Title: Proteome of Escherichia coli K-12 grown for 24 h on smooth titanium (1 to 422 of 1266)

Escherichia coli K-12 was inoculated onto polished, smooth titanium alloy discs and incubated statically at 37 °C for 24 h. Cells were rinsed off, cryogenically ground and soluble proteins extracted. This smooth surface is the control for titanium dioxide nanopillar surfaces that mimic dragonfly wings.

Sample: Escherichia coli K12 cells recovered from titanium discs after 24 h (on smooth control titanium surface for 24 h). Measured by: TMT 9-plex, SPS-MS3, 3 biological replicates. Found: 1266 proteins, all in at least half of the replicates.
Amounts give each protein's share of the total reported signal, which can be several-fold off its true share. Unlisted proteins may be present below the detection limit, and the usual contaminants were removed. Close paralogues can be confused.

1. gapA [P0A9B2]: 1.4%
2. osmY [P0AFH8]: 1.3%
3. tufA [P0CE47]: 1.1%
4. fusA [P0A6M8]: 1.1%
5. eno [P0A6P9]: 1.1%
6. tnaA [P0A853]: 1.1%
7. pgk [P0A799]: 0.81%
8. dppA [P23847]: 0.78%
9. pykF [P0AD61]: 0.78%
10. aceA [P0A9G6]: 0.76%
11. icd [P08200]: 0.71%
12. ompA [P0A910]: 0.69%
13. sodC [P0AGD1]: 0.67%
14. dnaK [P0A6Y8]: 0.62%
15. dps [P0ABT2]: 0.59%
16. tsf [P0A6P1]: 0.56%
17. gadA [P69908]: 0.53%
18. adhE [P0A9Q7]: 0.53%
19. mglB [P0AEE5]: 0.49%
20. aldA [P25553]: 0.49%
21. pflB [P09373]: 0.48%
22. gpmA [P62707]: 0.48%
23. gnd [P00350]: 0.45%
24. acnA [P25516]: 0.45%
25. acnB [P36683]: 0.45%
26. talA [P0A867]: 0.44%
27. groEL [P0A6F5]: 0.43%
28. hdeB [P0AET2]: 0.43%
29. dkgA [Q46857]: 0.42%
30. aceB [P08997]: 0.41%
31. deoB [P0A6K6]: 0.4%
32. argT [P09551]: 0.4%
33. lpdA [P0A9P0]: 0.4%
34. yjbJ [P68206]: 0.39%
35. talB [P0A870]: 0.39%
36. acs [P27550]: 0.39%
37. malE [P0AEX9]: 0.38%
38. tcyJ [P0AEM9]: 0.38%
39. wrbA [P0A8G6]: 0.37%
40. gltI [P37902]: 0.36%
41. crr [P69783]: 0.36%
42. pgi [P0A6T1]: 0.36%
43. sucD [P0AGE9]: 0.36%
44. glnH [P0AEQ3]: 0.35%
45. yahK [P75691]: 0.35%
46. cysK [P0ABK5]: 0.35%
47. rbsB [P02925]: 0.34%
48. fbaA [P0AB71]: 0.34%
49. ugpB [P0AG80]: 0.34%
50. ybgS [P0AAV6]: 0.34%
51. atpA [P0ABB0]: 0.34%
52. fumC [P05042]: 0.33%
53. ptsI [P08839]: 0.33%
54. adk [P69441]: 0.33%
55. pepD [P15288]: 0.32%
56. tpiA [P0A858]: 0.32%
57. osmC [P0C0L2]: 0.32%
58. ydcS [P76108]: 0.31%
59. katG [P13029]: 0.31%
60. aceE [P0AFG8]: 0.31%
61. infB [P0A705]: 0.3%
62. mlaC [P0ADV7]: 0.3%
63. mdh [P61889]: 0.3%
64. gabD [P25526]: 0.29%
65. yhhA [P0ADX7]: 0.29%
66. poxB [P07003]: 0.29%
67. pckA [P22259]: 0.28%
68. sdhA [P0AC41]: 0.28%
69. fkpA [P45523]: 0.28%
70. purA [P0A7D4]: 0.27%
71. pepN [P04825]: 0.27%
72. tktA [P27302]: 0.27%
73. ileS [P00956]: 0.27%
74. surA [P0ABZ6]: 0.27%
75. ydeI [P31130]: 0.27%
76. tktB [P33570]: 0.27%
77. yghA [P0AG84]: 0.27%
78. gabT [P22256]: 0.26%
79. clpB [P63284]: 0.26%
80. yahO [P75694]: 0.26%
81. alaS [P00957]: 0.26%
82. glcB [P37330]: 0.26%
83. dsbA [P0AEG4]: 0.26%
84. pykA [P21599]: 0.25%
85. prlC [P27298]: 0.25%
86. hchA [P31658]: 0.25%
87. artI [P30859]: 0.25%
88. deoC [P0A6L0]: 0.25%
89. rpsA [P0AG67]: 0.24%
90. ppa [P0A7A9]: 0.24%
91. degP [P0C0V0]: 0.24%
92. rplA [P0A7L0]: 0.24%
93. sodA [P00448]: 0.24%
94. leuS [P07813]: 0.24%
95. potD [P0AFK9]: 0.24%
96. zwf [P0AC53]: 0.24%
97. tig [P0A850]: 0.24%
98. gcvP [P33195]: 0.23%
99. luxS [P45578]: 0.23%
100. deoD [P0ABP8]: 0.23%
101. rplY [P68919]: 0.23%
102. yaeH [P62768]: 0.23%
103. cysP [P16700]: 0.23%
104. glnS [P00962]: 0.22%
105. mdoG [P33136]: 0.22%
106. rplL [P0A7K2]: 0.22%
107. pyrG [P0A7E5]: 0.22%
108. kdsA [P0A715]: 0.22%
109. agp [P19926]: 0.22%
110. frr [P0A805]: 0.22%
111. frdA [P00363]: 0.22%
112. rplI [P0A7R1]: 0.22%
113. glaH [P76621]: 0.22%
114. purL [P15254]: 0.22%
115. yciG [P21361]: 0.22%
116. cpdB [P08331]: 0.21%
117. asnS [P0A8M0]: 0.21%
118. ytfQ [P39325]: 0.21%
119. valS [P07118]: 0.21%
120. ahpC [P0AE08]: 0.21%
121. hisJ [P0AEU0]: 0.21%
122. lysU [P0A8N5]: 0.21%
123. ushA [P07024]: 0.2%
124. pstS [P0AG82]: 0.2%
125. hns [P0ACF8]: 0.2%
126. patD [P77674]: 0.2%
127. glyA [P0A825]: 0.2%
128. maeB [P76558]: 0.2%
129. fliC [P04949]: 0.2%
130. oppA [P23843]: 0.2%
131. hdeA [P0AES9]: 0.2%
132. pgl [P52697]: 0.19%
133. gpmI [P37689]: 0.19%
134. atpD [P0ABB4]: 0.19%
135. ppiB [P23869]: 0.19%
136. bfr [P0ABD3]: 0.19%
137. kbl [P0AB77]: 0.19%
138. glmM [P31120]: 0.19%
139. guaB [P0ADG7]: 0.19%
140. pmbA [P0AFK0]: 0.19%
141. ygiW [P0ADU5]: 0.19%
142. groES [P0A6F9]: 0.18%
143. grxB [P0AC59]: 0.18%
144. rpsS [P0A7U3]: 0.18%
145. pheT [P07395]: 0.18%
146. sucC [P0A836]: 0.18%
147. ettA [P0A9W3]: 0.18%
148. garR [P0ABQ2]: 0.18%
149. greA [P0A6W5]: 0.18%
150. astC [P77581]: 0.18%
151. bglA [Q46829]: 0.18%
152. udp [P12758]: 0.18%
153. trxA [P0AA25]: 0.18%
154. fabA [P0A6Q3]: 0.18%
155. ygfZ [P0ADE8]: 0.17%
156. yggE [P0ADS6]: 0.17%
157. nadE [P18843]: 0.17%
158. ackA [P0A6A3]: 0.17%
159. grxC [P0AC62]: 0.17%
160. yajQ [P0A8E7]: 0.17%
161. spy [P77754]: 0.17%
162. pgm [P36938]: 0.17%
163. gltA [P0ABH7]: 0.17%
164. proS [P16659]: 0.17%
165. ggt [P18956]: 0.17%
166. mtlD [P09424]: 0.17%
167. rplF [P0AG55]: 0.16%
168. xthA [P09030]: 0.16%
169. hupB [P0ACF4]: 0.16%
170. glpQ [P09394]: 0.16%
171. yeaG [P0ACY3]: 0.16%
172. dapD [P0A9D8]: 0.16%
173. ridA [P0AF93]: 0.16%
174. gmhA [P63224]: 0.16%
175. treA [P13482]: 0.16%
176. pyrB [P0A786]: 0.16%
177. tpx [P0A862]: 0.16%
178. rpsN [P0AG59]: 0.16%
179. aspC [P00509]: 0.16%
180. pepQ [P21165]: 0.15%
181. prfC [P0A7I4]: 0.15%
182. def [P0A6K3]: 0.15%
183. eco [P23827]: 0.15%
184. rpmG [P0A7N9]: 0.15%
185. yhhX [P46853]: 0.15%
186. yjdN [P16681]: 0.15%
187. aspA [P0AC38]: 0.15%
188. serS [P0A8L1]: 0.15%
189. bglX [P33363]: 0.15%
190. kbp [P0ADE6]: 0.15%
191. rplX [P60624]: 0.15%
192. uspE [P0AAC0]: 0.15%
193. ahr [P27250]: 0.15%
194. fabB [P0A953]: 0.14%
195. degQ [P39099]: 0.14%
196. grpE [P09372]: 0.14%
197. rpsT [P0A7U7]: 0.14%
198. uxuA [P24215]: 0.14%
199. rpsC [P0A7V3]: 0.14%
200. serC [P23721]: 0.14%
201. gor [P06715]: 0.14%
202. btuE [P06610]: 0.14%
203. cspA [P0A9X9]: 0.14%
204. aspS [P21889]: 0.14%
205. galU [P0AEP3]: 0.14%
206. bcp [P0AE52]: 0.14%
207. gcvT [P27248]: 0.14%
208. pdxB [P05459]: 0.14%
209. malP [P00490]: 0.14%
210. rplK [P0A7J7]: 0.14%
211. hupA [P0ACF0]: 0.14%
212. pnp [P05055]: 0.14%
213. skp [P0AEU7]: 0.13%
214. infC [P0A707]: 0.13%
215. yqjG [P42620]: 0.13%
216. pyrI [P0A7F3]: 0.13%
217. yhjJ [P37648]: 0.13%
218. ppiD [P0ADY1]: 0.13%
219. carB [P00968]: 0.13%
220. yggX [P0A8P3]: 0.13%
221. pepB [P37095]: 0.13%
222. araF [P02924]: 0.13%
223. yoaB [P0AEB7]: 0.13%
224. qorA [P28304]: 0.13%
225. htpG [P0A6Z3]: 0.13%
226. fabI [P0AEK4]: 0.13%
227. gsiB [A0A0G3HUT6]: 0.13%
228. fabD [P0AAI9]: 0.13%
229. yjgR [P39342]: 0.13%
230. topA [P06612]: 0.13%
231. accD [P0A9Q5]: 0.13%
232. xylF [P37387]: 0.13%
233. sodB [P0AGD3]: 0.12%
234. yebF [P33219]: 0.12%
235. accC [P24182]: 0.12%
236. yjdM [P0AFJ1]: 0.12%
237. yehZ [P33362]: 0.12%
238. mak [P23917]: 0.12%
239. pheS [P08312]: 0.12%
240. aceF [P06959]: 0.12%
241. dhaK [P76015]: 0.12%
242. prpD [P77243]: 0.12%
243. ihfB [P0A6Y1]: 0.12%
244. frmA [P25437]: 0.12%
245. purD [P15640]: 0.12%
246. yggN [P0ADS9]: 0.12%
247. iscS [P0A6B7]: 0.12%
248. cpoB [P45955]: 0.12%
249. rplO [P02413]: 0.12%
250. cysQ [P22255]: 0.12%
251. acpP [P0A6A8]: 0.12%
252. yedP [P76329]: 0.12%
253. yccU [P75874]: 0.11%
254. map [P0AE18]: 0.11%
255. manX [P69797]: 0.11%
256. amyA [P26612]: 0.11%
257. pflA [P0A9N4]: 0.11%
258. astD [P76217]: 0.11%
259. trpS [P00954]: 0.11%
260. rplB [P60422]: 0.11%
261. aroG [P0AB91]: 0.11%
262. rpsH [P0A7W7]: 0.11%
263. ychF [P0ABU2]: 0.11%
264. lsrB [P76142]: 0.11%
265. crp [P0ACJ8]: 0.11%
266. grxD [P0AC69]: 0.11%
267. ynhG [P76193]: 0.11%
268. sucB [P0AFG6]: 0.11%
269. ptsH [P0AA04]: 0.11%
270. ssb [P0AGE0]: 0.11%
271. glmS [P17169]: 0.11%
272. yhbO [P45470]: 0.1%
273. manA [P00946]: 0.1%
274. ivy [P0AD59]: 0.1%
275. uspF [P37903]: 0.1%
276. yebC [P0A8A0]: 0.1%
277. yceI [P0A8X2]: 0.1%
278. sra [P68191]: 0.1%
279. pfkB [P06999]: 0.1%
280. sseA [P31142]: 0.1%
281. modA [P37329]: 0.1%
282. rfbA [P37744]: 0.1%
283. rplC [P60438]: 0.1%
284. mppA [P77348]: 0.1%
285. ydfG [P39831]: 0.1%
286. potF [P31133]: 0.1%
287. ygiF [P30871]: 0.1%
288. panC [P31663]: 0.1%
289. dppD [P0AAG0]: 0.1%
290. curA [P76113]: 0.1%
291. lysS [P0A8N3]: 0.1%
292. nrdA [P00452]: 0.1%
293. tdh [P07913]: 0.099%
294. metG [P00959]: 0.099%
295. rpsQ [P0AG63]: 0.098%
296. maeA [P26616]: 0.098%
297. rpoC [P0A8T7]: 0.097%
298. nagA [P0AF18]: 0.096%
299. nuoF [P31979]: 0.096%
300. fabG [P0AEK2]: 0.096%
301. yegP [P76402]: 0.095%
302. ahpF [P35340]: 0.095%
303. hisS [P60906]: 0.094%
304. fklB [P0A9L3]: 0.092%
305. yfbU [P0A8W8]: 0.091%
306. ycfP [P0A8E1]: 0.091%
307. tyrS [P0AGJ9]: 0.091%
308. pspA [P0AFM6]: 0.09%
309. ompC [P06996]: 0.09%
310. rpmE [P0A7M9]: 0.089%
311. hslU [P0A6H5]: 0.089%
312. galF [P0AAB6]: 0.089%
313. ddpA [P76128]: 0.089%
314. yibF [P0ACA1]: 0.087%
315. cysS [P21888]: 0.087%
316. purB [P0AB89]: 0.087%
317. guaA [P04079]: 0.086%
318. gshA [P0A6W9]: 0.086%
319. pepT [P29745]: 0.085%
320. ybiS [P0AAX8]: 0.085%
321. ygiN [P0ADU2]: 0.085%
322. lsrF [P76143]: 0.084%
323. dcp [P24171]: 0.084%
324. yfcG [P77526]: 0.084%
325. yeaD [P39173]: 0.084%
326. acuI [P26646]: 0.084%
327. yciE [P21363]: 0.084%
328. rpsG [P02359]: 0.083%
329. prfB [P07012]: 0.083%
330. pepP [P15034]: 0.083%
331. fbaB [P0A991]: 0.083%
332. rplR [P0C018]: 0.083%
333. rpsM [P0A7S9]: 0.082%
334. rpiA [P0A7Z0]: 0.082%
335. adhP [P39451]: 0.082%
336. kdgK [P37647]: 0.082%
337. uxaC [P0A8G3]: 0.081%
338. gatD [P0A9S3]: 0.081%
339. rplW [P0ADZ0]: 0.08%
340. galM [P0A9C3]: 0.08%
341. yqjC [P42616]: 0.08%
342. prpB [P77541]: 0.08%
343. fadB [P21177]: 0.08%
344. sucA [P0AFG3]: 0.08%
345. gloA [P0AC81]: 0.08%
346. yajO [P77735]: 0.08%
347. menB [P0ABU0]: 0.079%
348. thrC [P00934]: 0.079%
349. rplV [P61175]: 0.079%
350. serA [P0A9T0]: 0.079%
351. ydeN [P77318]: 0.079%
352. ydjA [P0ACY1]: 0.079%
353. sbp [P0AG78]: 0.078%
354. rpoZ [P0A800]: 0.078%
355. ppsA [P23538]: 0.078%
356. nlpD [P0ADA3]: 0.078%
357. mdoD [P40120]: 0.077%
358. atpG [P0ABA6]: 0.077%
359. ybaA [P0AAQ6]: 0.077%
360. dkgB [P30863]: 0.077%
361. ppiA [P0AFL3]: 0.077%
362. yihI [P0A8H6]: 0.077%
363. ribC [P0AFU8]: 0.077%
364. glnA [P0A9C5]: 0.076%
365. efeO [P0AB24]: 0.076%
366. fumA [P0AC33]: 0.076%
367. gltX [P04805]: 0.076%
368. nfsB [P38489]: 0.075%
369. rho [P0AG30]: 0.075%
370. dsbC [P0AEG6]: 0.075%
371. rplE [P62399]: 0.074%
372. ppc [P00864]: 0.074%
373. rplJ [P0A7J3]: 0.074%
374. cspC [P0A9Y6]: 0.073%
375. pdxJ [P0A794]: 0.073%
376. fabF [P0AAI5]: 0.072%
377. psiF [P0AFM4]: 0.072%
378. tas [P0A9T4]: 0.072%
379. glpX [P0A9C9]: 0.072%
380. ucpA [P37440]: 0.072%
381. nuoG [P33602]: 0.071%
382. dadX [P29012]: 0.071%
383. ydgH [P76177]: 0.071%
384. rpsJ [P0A7R5]: 0.071%
385. typA [P32132]: 0.071%
386. malM [P03841]: 0.071%
387. rpsE [P0A7W1]: 0.071%
388. yfcF [P77544]: 0.071%
389. gstA [P0A9D2]: 0.07%
390. ytfJ [P39187]: 0.07%
391. hemB [P0ACB2]: 0.07%
392. ppiC [P0A9L5]: 0.07%
393. cysI [P17846]: 0.069%
394. bolA [P0ABE2]: 0.069%
395. katE [P21179]: 0.069%
396. fadH [P42593]: 0.069%
397. tldD [P0AGG8]: 0.069%
398. yfhM [P76578]: 0.069%
399. mgtA [P0ABB8]: 0.068%
400. tolB [P0A855]: 0.068%
401. galE [P09147]: 0.068%
402. upp [P0A8F0]: 0.068%
403. yhbY [P0AGK4]: 0.067%
404. aldB [P37685]: 0.067%
405. yfeX [P76536]: 0.067%
406. raiA [P0AD49]: 0.067%
407. ygiC [P0ADT5]: 0.067%
408. ydcJ [P76097]: 0.066%
409. fruB [P69811]: 0.066%
410. fmt [P23882]: 0.066%
411. hpt [P0A9M2]: 0.066%
412. gnsB [P77695]: 0.066%
413. argS [P11875]: 0.065%
414. aroK [P0A6D7]: 0.065%
415. glyS [P00961]: 0.065%
416. purH [P15639]: 0.065%
417. pliG [P76002]: 0.065%
418. hldD [P67910]: 0.065%
419. eda [P0A955]: 0.065%
420. folA [P0ABQ4]: 0.064%
421. fldA [P61949]: 0.064%
422. cdd [P0ABF6]: 0.064%

Glycolytic enzymes and translation factors lead the list, together with stationary-phase and stress proteins such as OsmY, Dps and HdeB. Glyoxylate-shunt enzymes (isocitrate lyase, malate synthase) and many periplasmic substrate-binding proteins are prominent, consistent with nutrient-limited cells after a day of static growth.